Title: Pseudomonas aeruginosa PA3402 (Multidrug resistance protein MdtA-like barrel-sandwich hybrid domain-containing protein) [Q9HYK2]

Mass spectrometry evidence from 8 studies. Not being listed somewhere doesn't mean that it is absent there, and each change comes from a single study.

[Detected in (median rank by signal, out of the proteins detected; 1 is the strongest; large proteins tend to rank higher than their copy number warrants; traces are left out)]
cultured cells (Pseudomonas aeruginosa with Pseudomonas phage WCHPA-P1)  no. 1000 of 3400 (1 study)
cultured cells (Pseudomonas aeruginosa with Pseudomonas phage phiKZ)  no. 1100 of 3000 (2 studies, 830 to 1400)
cultured cells  no. 1900 of 3800 (5 studies, 780 to 2400)

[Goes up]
carbenicillin (4 h) vs untreated 4 h control, in Pseudomonas aeruginosa clinical isolate LESB58 grown in cation-adjusted Mueller-Hinton broth: 3.7x (n=4)
oxaborole-resistant mutant 5 vs wild type, in Pseudomonas aeruginosa cultured in LB medium to early stationary phase: 2.1x (n=4)
oxaborole-resistant mutant 7 vs wild type, in Pseudomonas aeruginosa cultured in LB medium to early stationary phase: 2.1x (n=4)
oxaborole-resistant mutant 10 vs wild type, in Pseudomonas aeruginosa cultured in LB medium to early stationary phase: 1.8x (n=4)
oxaborole-resistant mutant 11 vs wild type, in Pseudomonas aeruginosa cultured in LB medium to early stationary phase: 2.1x (n=4)